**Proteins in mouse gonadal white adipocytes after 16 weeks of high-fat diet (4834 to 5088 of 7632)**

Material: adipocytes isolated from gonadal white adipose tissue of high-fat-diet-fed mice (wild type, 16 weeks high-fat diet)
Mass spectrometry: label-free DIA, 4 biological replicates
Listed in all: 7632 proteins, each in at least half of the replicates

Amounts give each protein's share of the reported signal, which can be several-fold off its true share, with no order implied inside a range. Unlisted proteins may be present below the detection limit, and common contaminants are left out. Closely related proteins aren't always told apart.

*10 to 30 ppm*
Aagab, Alpha- and gamma-adaptin-binding protein p34
Abcc3, ATP-binding cassette sub-family C member 3
Abcc4, ATP-binding cassette sub-family C member 4
Acacb, Acetyl-CoA carboxylase 2
Acsm5, Acyl-coenzyme A synthetase ACSM5, mitochondrial
Acvrl1, Activin receptor type-1-like
Aftph, Aftiphilin
Ago1, Protein argonaute-1
Agpat5, 1-acyl-sn-glycerol-3-phosphate acyltransferase epsilon
Ahctf1, Protein ELYS
Ahsa2, Activator of 90 kDa heat shock protein ATPase homolog 2
Alg10b, Dol-P-Glc:Glc(2)Man(9)GlcNAc(2)-PP-Dol alpha-1,2-glucosyltransferase
Aox2, Aldehyde oxidase 2
Ap5z1, AP-5 complex subunit zeta-1
Arfgef1, Brefeldin A-inhibited guanine nucleotide-exchange protein 1
Arfip2, Arfaptin-2
Arhgap12, Rho GTPase-activating protein 12
Arhgef17, Rho guanine nucleotide exchange factor 17
Arhgef40, Rho guanine nucleotide exchange factor 40
Arid1a, AT-rich interactive domain-containing protein 1A
Asdurf, Asnsd1 upstream reading frame
Atpaf1, ATP synthase mitochondrial F1 complex assembly factor 1
Atrx, Transcriptional regulator ATRX
B4gat1, Beta-1,4-glucuronyltransferase 1
Bcs1l, Mitochondrial chaperone BCS1
Bysl, Bystin
C2cd6, Cation channel sperm-associated targeting subunit tau
Cacul1, CDK2-associated and cullin domain-containing protein 1
Card9, Caspase recruitment domain-containing protein 9
Ccdc43, Coiled-coil domain-containing protein 43
Ccl6, C-C motif chemokine 6
Cd22, B-cell receptor CD22
Cd2bp2, CD2 antigen cytoplasmic tail-binding protein 2
Cd72, B-cell differentiation antigen CD72
Cdc123, Translation initiation factor eIF2 assembly protein
Cdk17, Cyclin-dependent kinase 17
Cep104, Centrosomal protein of 104 kDa
Cfap36, Cilia- and flagella-associated protein 36
Cfi, Complement factor I
Chlsn, Cholesin
Ciao3, Cytosolic iron-sulfur assembly component 3
Cmc4, Cx9C motif-containing protein 4
Cmklr1, Chemerin-like receptor 1
Cmtm7, CKLF-like MARVEL transmembrane domain-containing protein 7
Coq4, Ubiquinone biosynthesis protein COQ4 homolog, mitochondrial
Coq5, 2-methoxy-6-polyprenyl-1,4-benzoquinol methylase, mitochondrial
Coq8a, Atypical kinase COQ8A, mitochondrial
Cpsf4, Cleavage and polyadenylation specificity factor subunit 4
Crebbp, Histone lysine acetyltransferase CREBBP
Crybg1, Crystallin beta-gamma domain containing 1
Ctnnbip1, Beta-catenin-interacting protein 1
Ctu2, Cytoplasmic tRNA 2-thiolation protein 2
Cul4b, Cullin-4B
Cyp1b1, Cytochrome P450 1B1
Cyp4f16, Cytochrome P450 CYP4F16
Daam1, Disheveled-associated activator of morphogenesis 1
Dap, Death-associated protein 1
Ddx41, Probable ATP-dependent RNA helicase DDX41
Ddx47, Probable ATP-dependent RNA helicase DDX47
Ddx56, Probable ATP-dependent RNA helicase DDX56
Deptor, DEP domain-containing mTOR-interacting protein
Dhtkd1, 2-oxoadipate dehydrogenase complex component E1
Dmac2l, ATP synthase subunit s, mitochondrial
Dnah11, Dynein axonemal heavy chain 11
Dnah12, Dynein axonemal heavy chain 12
Dnajb14, DnaJ homolog subfamily B member 14
Dnase1, Deoxyribonuclease-1
Dpy19l1, Protein C-mannosyl-transferase DPY19L1
Dynlt3, Dynein light chain Tctex-type 3
Egln1, Egl nine homolog 1
Elf1, ETS-related transcription factor Elf-1
Elp2, Elongator complex protein 2
Emilin1, EMILIN-1
Enpp5, Ectonucleotide pyrophosphatase/phosphodiesterase family member 5
Eny2, Transcription and mRNA export factor ENY2
Epb41l5, Band 4.1-like protein 5
Epx, Eosinophil peroxidase
Ercc4, DNA repair endonuclease XPF
Ero1b, ERO1-like protein beta
Etv6, Transcription factor ETV6
Exosc5, Exosome complex component RRP46
F8a1, 40-kDa huntingtin-associated protein
Fahd1, Oxaloacetate tautomerase FAHD1, mitochondrial
Fam20c, Extracellular serine/threonine protein kinase FAM20C
Fam50a, Protein FAM50A
Fap, Prolyl endopeptidase FAP
Fxn, Frataxin, mitochondrial
Gatad2b, Transcriptional repressor p66-beta
Gcc2, GRIP and coiled-coil domain-containing protein 2
Gga3, ADP-ribosylation factor-binding protein GGA3
Ggh, Gamma-glutamyl hydrolase
Gna12, Guanine nucleotide-binding protein subunit alpha-12
Gnl2, Nucleolar GTP-binding protein 2
Gnpnat1, Glucosamine 6-phosphate N-acetyltransferase
Gpr89, Golgi pH regulator
Gpx8, Probable glutathione peroxidase 8
Gramd1b, Protein Aster-B
H2-DMa, Class II histocompatibility antigen, M alpha chain
H2-T23, H-2 class I histocompatibility antigen, D-37 alpha chain
Hbs1l, HBS1-like protein
Heatr6, HEAT repeat-containing protein 6
Hikeshi, Protein Hikeshi
Ifnar2, Interferon alpha/beta receptor 2
Igkv17-127, Immunoglobulin kappa variable 17-127
Impa2, Inositol monophosphatase 2
Ints1, Integrator complex subunit 1
Ipo11, Importin-11
Irak1, Interleukin-1 receptor-associated kinase 1
Irf2bp2, Interferon regulatory factor 2-binding protein 2
Itih1, Inter-alpha-trypsin inhibitor heavy chain H1
Itih2, Inter-alpha-trypsin inhibitor heavy chain H2
Kiaa0513, Uncharacterized protein KIAA0513
Kif3a, Kinesin-like protein KIF3A
Krit1, Krev interaction trapped protein 1
Krt7, Keratin, type II cytoskeletal 7
Lacc1, Purine nucleoside phosphorylase LACC1
Las1l, Ribosomal biogenesis protein LAS1L
Lcp2, Lymphocyte cytosolic protein 2
Lipt1, Lipoyl amidotransferase LIPT1, mitochondrial
Lmf1, Lipase maturation factor 1
Lrba, Lipopolysaccharide-responsive and beige-like anchor protein
Lrrc20, Leucine-rich repeat-containing protein 20
Lyrm2, LYR motif-containing protein 2
Maea, E3 ubiquitin-protein transferase MAEA
Map2k6, Dual specificity mitogen-activated protein kinase kinase 6
Max, Protein max
Meak7, MTOR-associated protein MEAK7
Micu1, Calcium uptake protein 1, mitochondrial
Mmaa, Methylmalonic aciduria type A homolog, mitochondrial
Mocs1, Molybdenum cofactor biosynthesis protein 1
Morc3, MORC family CW-type zinc finger protein 3
Mrpl22, Large ribosomal subunit protein uL22m
Mrpl49, Large ribosomal subunit protein mL49
Mrps25, Small ribosomal subunit protein mS25
Mtmr1, Phosphatidylinositol-3-phosphate phosphatase MTMR1
Mtres1, Mitochondrial transcription rescue factor 1
Myorg, Myogenesis-regulating glycosidase
Nectin2, Nectin-2
Nelfcd, Negative elongation factor D
Nf1, Neurofibromin
Ninj1, Ninjurin-1
Nkiras2, NF-kappa-B inhibitor-interacting Ras-like protein 2
Npr2, Atrial natriuretic peptide receptor 2
Nt5dc3, 5'-nucleotidase domain-containing protein 3
Ntmt1, N-terminal Xaa-Pro-Lys N-methyltransferase 1
Nudt14, Uridine diphosphate glucose pyrophosphatase NUDT14
Nup43, Nucleoporin Nup43
Ogfod3, 2-oxoglutarate and iron-dependent oxygenase domain-containing protein 3
Oxnad1, Oxidoreductase NAD-binding domain-containing protein 1
Pacs2, Phosphofurin acidic cluster sorting protein 2
Paip2, Polyadenylate-binding protein-interacting protein 2
Parpbp, PCNA-interacting partner
Patl1, Protein PAT1 homolog 1
Pbrm1, Protein polybromo-1
Pcdh1, Protocadherin 1
Pdzd8, PDZ domain-containing protein 8
Pelo, Protein pelota homolog
Pet117, Protein PET117 homolog, mitochondrial
Pfkfb4, 6-phosphofructo-2-kinase/fructose-2,6-bisphosphatase 4
Pgpep1, Pyroglutamyl-peptidase 1
Phka2, Phosphorylase b kinase regulatory subunit alpha, liver isoform
Phlda3, Pleckstrin homology-like domain family A member 3
Phyhd1, Phytanoyl-CoA dioxygenase domain-containing protein 1
Pi4kb, Phosphatidylinositol 4-kinase beta
Pik3cb, Phosphatidylinositol 4,5-bisphosphate 3-kinase catalytic subunit beta isoform
Plekhm1, Pleckstrin homology domain-containing family M member 1
Plekho1, Pleckstrin homology domain-containing family O member 1
Plxdc2, Plexin domain-containing protein 2
Pmf1, Polyamine-modulated factor 1
Pnpla7, Patatin-like phospholipase domain-containing protein 7
Poldip3, Polymerase delta-interacting protein 3
Polr2e, DNA-directed RNA polymerases I, II, and III subunit RPABC1
Polr2i, DNA-directed RNA polymerase II subunit RPB9
Pom121, Nuclear envelope pore membrane protein POM 121
Ppat, Amidophosphoribosyltransferase
Ppbp, Chemokine subfamily B Cys-X-Cys
Ppil3, Peptidyl-prolyl cis-trans isomerase-like 3
Ppp1r3d, Protein phosphatase 1 regulatory subunit
Ppp3cb, Serine/threonine-protein phosphatase 2B catalytic subunit beta isoform
Prkab2, 5'-AMP-activated protein kinase subunit beta-2
Prkag1, 5'-AMP-activated protein kinase subunit gamma-1
Prodh, Proline dehydrogenase 1, mitochondrial
Prp4k, Serine/threonine-protein kinase PRP4 homolog
Ptrh1, Probable peptidyl-tRNA hydrolase
Q91WE4, UPF0729 protein C18orf32 homolog
Qrich1, Transcriptional regulator QRICH1
Qsox2, Sulfhydryl oxidase 2
Ralgapa1, Ral GTPase-activating protein subunit alpha-1
Rars2, Probable arginine--tRNA ligase, mitochondrial
Rbck1, RanBP-type and C3HC4-type zinc finger-containing protein 1
Rbm27, RNA-binding protein 27
Reps2, RalBP1-associated Eps domain-containing protein 2
Rhbdf1, Inactive rhomboid protein 1
Riok3, Serine/threonine-protein kinase RIO3
Rnf20, E3 ubiquitin-protein ligase BRE1A
Rps6ka4, Ribosomal protein S6 kinase alpha-4
Rtf1, RNA polymerase-associated protein RTF1 homolog
Rtl8b, CAAX box 1 homolog A (Human)
S100a9, Protein S100-A9
Saal1, Protein SAAL1
Sap30bp, SAP30-binding protein
Sbf2, Myotubularin-related protein 13
Scrn3, Secernin-3
Sdhaf2, Succinate dehydrogenase assembly factor 2, mitochondrial
Septin6, Septin-6
Sf3a2, Splicing factor 3A subunit 2
Shpk, Sedoheptulokinase
Slc23a2, Solute carrier family 23 member 2
Slc25a25, Mitochondrial adenyl nucleotide antiporter SLC25A25
Slc27a6, Long-chain fatty acid transport protein 6
Slc8a2, Sodium/calcium exchanger 2
Slc9a1, Sodium/hydrogen exchanger 1
Slc9a9, Sodium/hydrogen exchanger 9
Slit3, Slit homolog 3 protein
Smarcc1, SWI/SNF complex subunit SMARCC1
Smndc1, Survival of motor neuron-related-splicing factor 30
Snx30, Sorting nexin-30
Sp110, Sp110 nuclear body protein
Spast, Spastin
Specc1l, Cytospin-A
Spryd4, SPRY domain-containing protein 4
Srp19, Signal recognition particle 19 kDa protein
Srpk2, SRSF protein kinase 2
Ssu72, RNA polymerase II subunit A C-terminal domain phosphatase SSU72
St3gal1, CMP-N-acetylneuraminate-beta-galactosamide-alpha-2,3-sialyltransferase 1
Stag1, Cohesin subunit SA-1
Stat5a, Signal transducer and activator of transcription 5A
Stim2, Stromal interaction molecule 2
Stk25, Serine/threonine-protein kinase 25
Surf6, Surfeit locus protein 6
Svip, Small VCP/p97-interacting protein
Tanc1, Protein TANC1
Tex10, Testis-expressed protein 10
Tha1, L-threonine aldolase
Thoc5, THO complex subunit 5 homolog
Thoc6, THO complex subunit 6 homolog
Tigar, Fructose-2,6-bisphosphatase TIGAR
Tm7sf2, Delta(14)-sterol reductase TM7SF2
Tmem243, Transmembrane protein 243, mitochondrial
Tmem263, Transmembrane protein 263
Tmem87b, Transmembrane protein 87B
Tmppe, Transmembrane protein with metallophosphoesterase domain
Tor4a, Torsin-4A
Tpcn2, Two pore channel protein 2
Trabd, TraB domain-containing protein
Trmu, Mitochondrial tRNA-specific 2-thiouridylase 1
Trp53rka, non-specific serine/threonine protein kinase
Tspan31, Tetraspanin-31
Ttc7a, Tetratricopeptide repeat protein 7A
Uap1, UDP-N-acetylhexosamine pyrophosphorylase
Virma, Protein virilizer homolog
Vwf, von Willebrand factor
Wdfy3, WD repeat and FYVE domain-containing protein 3
Wnt6, Protein Wnt-6
Ythdf1, YTH domain-containing family protein 1